# Rattus norvegicus P3h2 (Prolyl 3-hydroxylase 2) [Q4KLM6]

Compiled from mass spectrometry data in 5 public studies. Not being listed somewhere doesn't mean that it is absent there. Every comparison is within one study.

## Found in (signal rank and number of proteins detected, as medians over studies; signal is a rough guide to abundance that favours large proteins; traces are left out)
• RCS cells; rank 300 of 3400 (1 study)
• R28 cells; rank 1300 of 4200 (1 study)
• astrocytes; rank 1400 of 3700 (1 study)
• kidney tubules; rank 2900 of 5900 (1 study)
• glomerulus; rank 3300 of 6200 (1 study)
• primitive heart tube; rank 4400 of 7100 (1 study)